Title: Pofut2 (GDP-fucose protein O-fucosyltransferase 2), Rattus norvegicus

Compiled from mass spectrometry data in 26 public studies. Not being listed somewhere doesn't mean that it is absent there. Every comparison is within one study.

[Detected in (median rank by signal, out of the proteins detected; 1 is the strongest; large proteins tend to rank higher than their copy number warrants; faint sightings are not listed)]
* bone marrow mesenchymal stromal cells [#980 of 7300 (1 study)]
* cardiomyocyte-neuron co-culture [#990 of 2500 (1 study)]
* INS-1E cells [#2100 of 10000 (1 study)]
* RCS cells [#1300 of 3400 (1 study)]
* atrial cardiomyocytes [#1700 of 4400 (1 study)]
* primitive heart tube [#2300 of 7100 (1 study)]
* cardiomyocytes [#1900 of 4000 (3 studies, 1600 to 1900)]
* cardiac fibroblasts [#1700 of 2800 (1 study)]
* neurointermediate lobe of pituitary [#2800 of 7400 (2 studies, 2400 to 3100)]
* heart [#2900 of 6400 (3 studies, 2800 to 3900)]
* astrocytes [#2200 of 3700 (1 study)]
* heart left ventricle [#2300 of 3900 (1 study)]
* left atrium [#2900 of 5600 (1 study)]
* right ventricle [#2800 of 5300 (1 study)]
* right atrium [#3000 of 5700 (1 study)]
* heart primordium [#3400 of 7200 (1 study)]
* kidney [#3600 of 7600 (2 studies, 3300 to 3900)]
* left ventricle [#3000 of 5400 (1 study)]
* glomerulus [#3300 of 6200 (1 study)]
* PC12 cells [#2700 of 3900 (1 study)]
* kidney tubules [#3400 of 5900 (1 study)]
* cortical neurons [#3100 of 4700 (1 study)]
* cultured neuronal cells [#4000 of 6300 (1 study)]
* hippocampus [#4800 of 8500 (2 studies, 4200 to 5500)]

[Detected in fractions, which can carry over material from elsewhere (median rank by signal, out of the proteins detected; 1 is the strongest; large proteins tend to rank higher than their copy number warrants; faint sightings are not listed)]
* INS-1E cells, membranes [#1200 of 9300 (1 study)]

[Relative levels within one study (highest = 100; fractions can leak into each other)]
* tumor cell spheroids 100, microvascular fragment spheroids 72, angiotumoroids 40
* fractions of INS-1E cells: membranes 100, whole 50, nucleus 24, cytoplasm 5

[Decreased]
* angiotumoroid (tumor cells plus microvascular fragments) vs tumor cell spheroid, in angiotumoroids of primary rat breast tumor cells co-cultured with adipose-derived microvascular fragments in low-attachment culture vs spheroids of primary rat breast tumor cells grown in low-attachment culture: 2.5-fold (n=4)
* angiotumoroid (tumor cells plus microvascular fragments) vs microvascular fragment spheroid, in angiotumoroids of primary rat breast tumor cells co-cultured with adipose-derived microvascular fragments in low-attachment culture vs spheroids of rat adipose-derived microvascular fragments grown in low-attachment culture: 1.7-fold (n=4)
* thapsigargin 200 nM (4 h) vs untreated, in rat INS-1E insulinoma cells: 3.8-fold (n=2)
* thapsigargin 200 nM (16 h) vs untreated, in rat INS-1E insulinoma cells: 6.1-fold (n=2)
* thapsigargin 200 nM (24 h) vs untreated, in rat INS-1E insulinoma cells: 5.5-fold (n=2)

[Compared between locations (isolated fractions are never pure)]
* cytoplasm vs total lysate, in Rattus norvegicus INS-1E cells: 12-fold lower (n=3)
* membrane fraction vs total lysate, in Rattus norvegicus INS-1E cells: 1.6-fold higher (n=3)
* nucleus vs total lysate, in Rattus norvegicus INS-1E cells: 2.1-fold lower (n=3)